**Human cell lysate proteins captured by GST-tagged full-length SOCS1**

Recombinant full-length SOCS1 fused to glutathione S-transferase (GST) was used as bait to pull down binding partners from human cell lysates, with GST alone as the control. SOCS1 is an interferon-gamma-inducible feedback inhibitor of JAK-STAT signalling. It uses its SH2 domain to bind phosphotyrosine motifs and inhibit JAK kinases. Its C-terminal SOCS box recruits a ubiquitin ligase complex.

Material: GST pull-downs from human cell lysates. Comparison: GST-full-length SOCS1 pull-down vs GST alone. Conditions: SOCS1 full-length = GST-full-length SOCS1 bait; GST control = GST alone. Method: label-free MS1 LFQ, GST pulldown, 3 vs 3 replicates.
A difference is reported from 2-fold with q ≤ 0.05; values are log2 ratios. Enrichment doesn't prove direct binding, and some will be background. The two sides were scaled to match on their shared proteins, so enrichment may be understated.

Of 1211 proteins tested, 2 were enriched.

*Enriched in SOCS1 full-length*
- ELOB – Elongin-B; +6.1, q=0.0005
- ELOC – Elongin-C; +3.8, q=0.0005

The enriched partners, Elongin B and Elongin C, form the adaptor that links the SOCS box to a Cullin-5 ubiquitin ligase, so their capture fits the known architecture of SOCS1. Recombinant SOCS-box proteins are often produced together with Elongins B and C to keep them stable, so part of this signal may come from the bait preparation rather than from the lysate.